Os01g0500900 (Tyrosine--tRNA ligase), Oryza sativa

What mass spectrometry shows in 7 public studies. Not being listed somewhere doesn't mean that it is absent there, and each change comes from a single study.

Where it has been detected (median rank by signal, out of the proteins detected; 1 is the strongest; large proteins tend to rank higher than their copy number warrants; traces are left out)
  leaf — rank 1300 of 7500 (5 studies, 780 to 3400)
  seedling — rank 1600 of 4200 (1 study)
  seed — rank 2600 of 6000 (1 study)
  shoot — rank 2900 of 4300 (1 study)
  shoot (Oryza sativa with Rhizoctonia solani) — rank 3000 of 4300 (1 study)